Title: Homo sapiens GCDH – Glutaryl-CoA dehydrogenase, mitochondrial [Q92947] (entries 1 to 266 of 798)

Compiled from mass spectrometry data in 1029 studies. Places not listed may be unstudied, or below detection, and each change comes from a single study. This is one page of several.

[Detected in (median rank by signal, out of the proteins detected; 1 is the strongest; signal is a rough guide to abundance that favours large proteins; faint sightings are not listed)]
  primary hepatocytes: rank 240 of 4900 (3 studies, 200 to 410)
  temporal artery: rank 450 of 4200 (1 study)
  occipital artery: rank 450 of 4200 (1 study)
  hepatocytes: rank 430 of 3500 (7 studies, 290 to 520)
  urinary bladder: rank 520 of 4600 (1 study)
  skin tumor: rank 640 of 6500 (1 study)
  kidney tubulointerstitium: rank 660 of 6800 (1 study)
  interventricular septum: rank 610 of 5400 (1 study)
  liver: rank 580 of 4700 (20 studies, middle half 440 to 760)
  left ventricle: rank 600 of 5000 (5 studies, 450 to 1200)
  LP-1 cells: rank 780 of 8100 (1 study)
  hepatocyte spheroids: rank 520 of 3200 (3 studies, 420 to 640)
  left atrium: rank 700 of 5300 (1 study)
  right atrium: rank 700 of 5200 (2 studies, 680 to 730)
  osteosarcoma cells: rank 830 of 7100 (1 study)
  heart left ventricle: rank 550 of 3100 (5 studies, 400 to 1200)
  right ventricle myocardium: rank 510 of 2600 (1 study)
  OPM-2 cells: rank 950 of 8100 (1 study)
  HepaRG cells: rank 500 of 2200 (3 studies, 450 to 700)
  kidney cortex: rank 760 of 4600 (2 studies, 510 to 1000)
  LS180 cells: rank 1200 of 11000 (1 study)
  medulloblastoma tumor: rank 1000 of 8300 (1 study)
  kidney: rank 660 of 3000 (9 studies, middle half 630 to 1200)
  B-ALL cells: rank 540 of 1800 (1 study)
  lymphoma cell lines: rank 1200 of 9100 (1 study)
  CD4+CCR6+ T cells: rank 910 of 5000 (1 study)
  KYSE-270 cells: rank 1300 of 8300 (1 study)
  KMS-34 cells: rank 990 of 4700 (1 study)
  MDA-MB-468 cells: rank 1100 of 6200 (4 studies, 960 to 1400)
  NCI-H929 cells: rank 1400 of 8500 (1 study)
  RPMI-8226 cells: rank 1000 of 4900 (3 studies, 900 to 1400)
  medulloblastoma: rank 1300 of 7700 (2 studies, 1000 to 1600)
  proximal tubular epithelial cells: rank 1200 of 6400 (1 study)
  OVSAHO cells: rank 1100 of 5000 (1 study)
  pancreatic islets: rank 1200 of 5800 (2 studies, 980 to 1300)
  BxPC-3 cells: rank 890 of 3400 (2 studies, 880 to 890)
  pancreatic cancer cells: rank 1200 of 6300 (3 studies, 820 to 3000)
  exocrine pancreas: rank 1200 of 5800 (2 studies, 990 to 1400)
  induced hepatocytes: rank 1200 of 5900 (1 study)
  AML blasts: rank 1200 of 5800 (2 studies, 1100 to 1300)
  left ventricle myocardium: rank 830 of 2700 (2 studies, 370 to 1300)
  kidney tubules: rank 1100 of 5000 (1 study)
  ME-1 cells: rank 1200 of 5800 (1 study)
  pancreatic neuroendocrine neoplasm: rank 1400 of 7000 (1 study)
  DAOY cells: rank 1300 of 5900 (2 studies, 790 to 1700)
  peripheral blood leukemia cells: rank 1200 of 5600 (3 studies, 1000 to 1300)
  metastatic pancreatic ductal adenocarcinoma tumor: rank 1400 of 7000 (1 study)
  jejunal enterocytes: rank 1300 of 6200 (1 study)
  vertebra bone marrow: rank 1200 of 5400 (1 study)
  heart: rank 880 of 2800 (5 studies, 710 to 1100)
  JeKo-1 cells: rank 1300 of 5500 (1 study)
  jejunal enteroids: rank 1400 of 6700 (1 study)
  memory T cells: rank 1300 of 5500 (1 study)
  patient-derived tumoroids: rank 1400 of 6600 (1 study)
  iPSC-derived cardiomyocytes: rank 1200 of 4600 (8 studies, middle half 1100 to 1400)
  MV4-11 cells: rank 1400 of 6700 (5 studies, 710 to 1900)
  imBMEP-A cells: rank 1000 of 3500 (1 study)
  SCaBER cells: rank 1300 of 5400 (1 study)
  brainstem: rank 1100 of 4000 (1 study)
  U1 cells (Homo sapiens with Human immunodeficiency virus 1): rank 1400 of 6400 (1 study)
  low-grade serous ovarian carcinoma cell lines: rank 1300 of 5500 (1 study)
  RH36 cells: rank 1100 of 4300 (1 study)
  giant cell tumor of bone cells: rank 1500 of 7000 (1 study)
  tumor: rank 1400 of 6200 (1 study)
  thoracic aorta: rank 1500 of 6800 (1 study)
  colon goblet cells: rank 1500 of 6800 (1 study)
  NCI-H1975 cells: rank 1300 of 5500 (2 studies)
  induced pluripotent stem cells: rank 1600 of 7700 (15 studies, middle half 1300 to 2200)
  CD34+ bone marrow cells: rank 1100 of 4100 (1 study)
  peripheral blood leukocytes: rank 1100 of 4100 (1 study)
  iPSC-derived cardiomyocyte differentiation culture: rank 1200 of 4400 (1 study)
  CD4+ T cells: rank 1600 of 7700 (3 studies, 1300 to 3200)
  RKO cells: rank 1400 of 5900 (7 studies, 310 to 3300)
  osteoblasts: rank 1500 of 7100 (1 study)
  prostate cancer organoids: rank 1500 of 7100 (1 study)
  myocardium: rank 960 of 2800 (1 study)
  oocytes: rank 790 of 1900 (1 study)
  liver spheroids: rank 1100 of 3700 (2 studies, 330 to 1900)
  substantia nigra: rank 1300 of 5000 (2 studies, 1200 to 1400)
  CD3+ T cells: rank 1000 of 3100 (1 study)
  liver endothelial cells: rank 1700 of 8400 (1 study)
  Merkel cell carcinoma xenograft tumor (Homo sapiens with Mus musculus): rank 1900 of 11000 (1 study)
  blood outgrowth endothelial cells: rank 1700 of 8300 (1 study)
  thyroid gland: rank 1200 of 4100 (2 studies, 940 to 1400)
  naive T cells: rank 1300 of 5400 (1 study)
  MM.1S cells: rank 1400 of 5600 (8 studies, middle half 1300 to 1600)
  cultured adipocytes: rank 1400 of 6000 (1 study)
  lung endothelial cells: rank 1700 of 8500 (1 study)
  MEG-01 cells: rank 1600 of 7300 (2 studies, 880 to 2300)
  PNT1A cells: rank 1400 of 5300 (1 study)
  HMy2.C1R cells: rank 1600 of 7700 (1 study)
  MD55A3 cells: rank 1600 of 7700 (1 study)
  colon organoids: rank 1600 of 7500 (1 study)
  colorectal cancer organoids: rank 1500 of 6300 (2 studies, 1400 to 1600)
  Kasumi-1 cells: rank 1300 of 5000 (2 studies, 1300 to 1400)
  tubulointerstitium: rank 680 of 1300 (1 study)
  KURAMOCHI cells: rank 1300 of 5100 (1 study)
  peripheral blood AML blasts: rank 1400 of 5500 (1 study)
  PEER cells: rank 1100 of 3400 (1 study)
  lymphoblastoid cells: rank 1100 of 3600 (2 studies, 1100 to 1200)
  bone marrow plasma cells: rank 1300 of 4900 (2 studies, 880 to 1800)
  kidney endothelial cells: rank 1800 of 8500 (1 study)
  breast: rank 1500 of 6600 (2 studies, 1500 to 1600)
  prefrontal cortex: rank 1400 of 5100 (2 studies, 1100 to 1600)
  LGG275 astrocytoma cells: rank 1400 of 5300 (1 study)
  adrenal medulla: rank 950 of 2400 (1 study)
  LNCaP cells: rank 1400 of 5000 (8 studies, middle half 830 to 1500)
  NCI-H660 cells: rank 1900 of 9500 (1 study)
  acute myeloid leukemia cells: rank 1300 of 4300 (1 study)
  pluripotent stem cells: rank 1500 of 5600 (1 study)
  AML cells: rank 1500 of 5800 (4 studies, 1100 to 3100)
  chronic lymphocytic leukemia cells: rank 1200 of 4000 (2 studies, 920 to 1600)
  BT-474 cells: rank 1500 of 5800 (4 studies, 1100 to 1800)
  endothelial colony forming cells: rank 1800 of 8300 (1 study)
  bronchoalveolar lavage fluid: rank 1300 of 4600 (1 study)
  choroid plexus organoids: rank 1600 of 6300 (1 study)
  SET-2 cells: rank 1500 of 5900 (1 study)
  entorhinal cortex: rank 1400 of 4800 (1 study)
  frontal cortex: rank 1200 of 3700 (5 studies, 810 to 1600)
  skeletal muscle: rank 1200 of 3600 (6 studies, 660 to 3300)
  bone marrow reticulocytes: rank 840 of 1700 (1 study)
  adipocytes: rank 1200 of 3700 (2 studies, 640 to 1800)
  conventional CD4+ T cells: rank 1100 of 3000 (1 study)
  SK-N-BE(2) cells: rank 1600 of 6600 (2 studies, 1600 to 1700)
  jejunal mucosa: rank 1600 of 6400 (1 study)
  synovial membrane: rank 1700 of 7000 (1 study)
  RD cells: rank 1800 of 7700 (2 studies, 1400 to 2200)
  CA1 region of hippocampus: rank 1500 of 5300 (1 study)
  embryonic stem cells: rank 1700 of 7100 (6 studies, 740 to 2900)
  pancreas: rank 1400 of 4500 (5 studies, 720 to 2700)
  1321N1 cells: rank 2100 of 11000 (1 study)
  1411H cells: rank 940 of 2100 (1 study)
  pelvis bone marrow: rank 1500 of 5500 (1 study)
  lung: rank 1900 of 8800 (3 studies, 1800 to 2900)
  MUTZ-3 cells: rank 1300 of 4200 (1 study)
  SEM cells: rank 1900 of 8100 (1 study)
  HepG2 cells: rank 1700 of 6400 (18 studies, middle half 1400 to 2100)
  H460 cells: rank 1700 of 6500 (1 study)
  C3A cells: rank 1200 of 3400 (1 study)
  mobilized peripheral blood CD34+ cells: rank 1900 of 8300 (1 study)
  KARPAS-45 cells: rank 1200 of 3400 (1 study)
  C-28/I2 cells: rank 1300 of 3800 (1 study)
  MDA-MB-435 cells: rank 950 of 2000 (1 study)
  tonsil: rank 1500 of 5000 (1 study)
  brain endothelial cells: rank 2000 of 8500 (1 study)
  EOL-1 cells: rank 1600 of 5900 (1 study)
  MFM223 and MDA-MB-231 cells: rank 1800 of 6900 (1 study)
  HepAD38 cells: rank 1400 of 4400 (1 study)
  diffuse intrinsic pontine glioma cells: rank 1100 of 2600 (1 study)
  AGS cells: rank 1600 of 5300 (3 studies, 910 to 4300)
  regulatory T cells: rank 1200 of 3100 (1 study)
  cardiac endothelial cells: rank 2000 of 8400 (1 study)
  ALL-SIL cells: rank 1200 of 3300 (1 study)
  anterior lens capsule: rank 1600 of 5500 (1 study)
  293T cells: rank 1900 of 7600 (1 study)
  CD34+ hematopoietic stem/progenitor cells: rank 1800 of 7000 (1 study)
  medulla oblongata: rank 1200 of 2900 (1 study)
  JJN-3 cells: rank 2000 of 8400 (1 study)
  H4 cells: rank 1600 of 5100 (1 study)
  Huh7 cells (Homo sapiens with MERS coronavirus): rank 1800 of 6900 (1 study)
  MOLT-4 cells: rank 1600 of 5600 (2 studies, 1100 to 2200)
  cerebral organoids: rank 1700 of 6100 (7 studies, 1100 to 2100)
  iPSC-derived astrocytes: rank 1800 of 6800 (4 studies, 1200 to 3400)
  UPMM3 cells: rank 1200 of 3200 (1 study)
  perirhinal cortex: rank 1500 of 4900 (1 study)
  PC-3 cells: rank 1800 of 6600 (8 studies, middle half 1600 to 2100)
  BE(2)-C cells: rank 1600 of 5400 (2 studies, 1400 to 1800)
  KG-1a cells: rank 1700 of 6000 (1 study)
  right atrial appendage: rank 1400 of 3900 (1 study)
  differentiated neurons: rank 1300 of 3200 (1 study)
  SCC-25 cells: rank 1300 of 3300 (1 study)
  UPMM2 cells: rank 1200 of 3000 (1 study)
  intestine: rank 1100 of 2600 (1 study)
  breast tumor: rank 1500 of 4400 (6 studies, 420 to 1600)
  293T cells (Homo sapiens with Severe acute respiratory syndrome coronavirus 2): rank 2000 of 7600 (1 study)
  NCI-H292 cells: rank 1000 of 2000 (1 study)
  TT cells: rank 2000 of 8100 (1 study)
  retinal pigment epithelium: rank 1900 of 7100 (1 study)
  A673 cells: rank 1800 of 5900 (2 studies, 1700 to 1900)
  LUHMES cells: rank 1600 of 4700 (2 studies, 1000 to 2100)
  CD8+ T cell clones: rank 1200 of 2800 (1 study)
  T-ALL cells: rank 2000 of 7500 (1 study)
  Hep3B2.1-7 cells: rank 1900 of 6600 (1 study)
  cultured cancer cells: rank 2100 of 8300 (1 study)
  iPSC-derived cardiac cells: rank 1900 of 6800 (1 study)
  olfactory bulb: rank 1300 of 3000 (2 studies, 1100 to 1400)
  left atrial appendage: rank 1100 of 2200 (1 study)
  U937 cells: rank 1800 of 5800 (5 studies, 1300 to 2500)
  midbrain organoids: rank 1900 of 6300 (1 study)
  leukemic stem/progenitor cells: rank 2100 of 7800 (1 study)
  Ramos cells: rank 1600 of 4500 (5 studies, 1300 to 1800)
  iPSC-derived neurons: rank 1900 of 6800 (6 studies, 1300 to 3400)
  HCC1937 cells: rank 1500 of 4100 (1 study)
  P12-ICHIKAWA cells: rank 1400 of 3300 (1 study)
  cerebral cortex: rank 1800 of 5500 (5 studies, 1600 to 2100)
  cerebellum: rank 1400 of 3700 (5 studies, 980 to 2100)
  IGROV1 cells: rank 1700 of 5200 (1 study)
  liver metastasis: rank 2000 of 7000 (1 study)
  mesangial cells: rank 2000 of 6800 (1 study)
  MOLM-13 cells: rank 1800 of 5800 (3 studies, 1300 to 2200)
  COR-L24 cells: rank 2200 of 8500 (1 study)
  Huh7 cells: rank 2000 of 7300 (10 studies, middle half 1800 to 2900)
  MCF10A cells: rank 1800 of 6000 (8 studies, middle half 1500 to 2100)
  soleus muscle: rank 1600 of 4700 (2 studies, 920 to 2400)
  GSC456 glioblastoma stem cells: rank 2000 of 7000 (1 study)
  thymus: rank 1300 of 3100 (1 study)
  HEK293 Flp-In cells: rank 2200 of 8400 (1 study)
  PL-21 cells: rank 1800 of 5700 (1 study)
  AMO-1 cells: rank 1500 of 3900 (2 studies, 1300 to 1800)
  iPSC-derived podocytes: rank 1400 of 3400 (1 study)
  CCRF-CEM cells: rank 1500 of 3600 (1 study)
  Hs 578T cells: rank 1800 of 5600 (2 studies, 1400 to 2200)
  OECM-1 cells: rank 2000 of 6700 (1 study)
  prostate: rank 1700 of 4700 (2 studies, 1600 to 1700)
  MCF-7 cells: rank 1900 of 5900 (23 studies, middle half 1400 to 2400)
  differentiated neural progenitor cells: rank 1900 of 5900 (1 study)
  gastric cancer cell lines: rank 2100 of 7500 (1 study)
  THP-1 cells: rank 1800 of 5500 (14 studies, middle half 1600 to 2100)
  prostate cancer cells: rank 2100 of 7100 (3 studies, 710 to 2900)
  SK-N-BE(2) cells (Homo sapiens with Human alphaherpesvirus 3): rank 1800 of 5600 (1 study)
  Caco-2 cells: rank 1700 of 4900 (6 studies, 1200 to 2300)
  visceral adipose tissue: rank 990 of 1600 (1 study)
  CD8+ CAR-T cells: rank 2000 of 6400 (1 study)
  JHOC-5 cells: rank 2100 of 6900 (2 studies, 1300 to 2800)
  SW620 cells: rank 2100 of 6800 (3 studies, 1700 to 4500)
  SH-SY5Y cells: rank 2200 of 7500 (12 studies, middle half 2000 to 2400)
  H441 cells: rank 2200 of 7600 (3 studies, 1700 to 4800)
  HPB-ALL cells: rank 1400 of 3200 (1 study)
  CD8+ T cells: rank 1300 of 2800 (2 studies, 1100 to 1600)
  H9 embryonic stem cells: rank 1700 of 4600 (1 study)
  bile duct: rank 1700 of 4600 (1 study)
  CaOV3 cells: rank 1800 of 5000 (1 study)
  NT2 cells: rank 2000 of 6100 (2 studies, 1400 to 2500)
  OVCAR-3 cells: rank 2400 of 8700 (2 studies, 2100 to 2700)
  glioblastoma cells: rank 2200 of 7200 (3 studies, 2000 to 5100)
  paraganglioma: rank 1500 of 3500 (1 study)
  colorectal adenoma: rank 1800 of 5200 (2 studies, 1500 to 2200)
  pancreatic duct-like organoids: rank 1800 of 5200 (2 studies, 1800 to 1900)
  MDA-MB-415 cells: rank 1600 of 4000 (1 study)
  2-cell embryo: rank 2000 of 6100 (1 study)
  BT12 cells: rank 1300 of 2400 (1 study)
  UT-7 cells: rank 2000 of 5900 (1 study)
  bone marrow mesenchymal stem cells: rank 1900 of 5500 (2 studies, 1300 to 2500)
  aortic endothelial cells: rank 2000 of 6100 (2 studies, 2000 to 2100)
  OV231 cells: rank 2200 of 7200 (1 study)
  Huh7 cells (Homo sapiens with SARS coronavirus): rank 2100 of 6500 (1 study)
  luminal progenitor cells: rank 2000 of 5800 (1 study)
  myospheres: rank 1300 of 2500 (1 study)
  skeletal muscle fibers: rank 1200 of 2200 (1 study)
  Huh7 cells (Homo sapiens with Severe acute respiratory syndrome coronavirus 2): rank 2000 of 5900 (2 studies, 1800 to 2200)
  MO3.13 cells: rank 1300 of 2400 (2 studies, 600 to 2000)
  ovarian tumor: rank 2300 of 7300 (3 studies, 1200 to 2600)
  rectal cancer: rank 1700 of 4000 (1 study)
  HEK293 cells: rank 2100 of 6600 (37 studies, middle half 1900 to 2700)
  OMM2.3 cells: rank 1500 of 3300 (1 study)
  skeletal muscle myotubes: rank 1500 of 3300 (1 study)
  ML-2 cells: rank 2000 of 5800 (1 study)
  Calu-3 cells: rank 2300 of 7400 (2 studies, 2100 to 2500)
  double-positive cells: rank 2000 of 5800 (1 study)
  KG-1 cells: rank 2100 of 6000 (1 study)
  germinal vesicle oocytes: rank 2100 of 6000 (1 study)
  trigeminal ganglion: rank 1300 of 2300 (1 study)
  Mono-Mac-6 cells: rank 2100 of 6000 (1 study)
  NALM-6 cells: rank 2400 of 8100 (1 study)
  92-1 cells: rank 1500 of 2900 (1 study)
  hippocampus: rank 1700 of 4200 (3 studies, 1400 to 2000)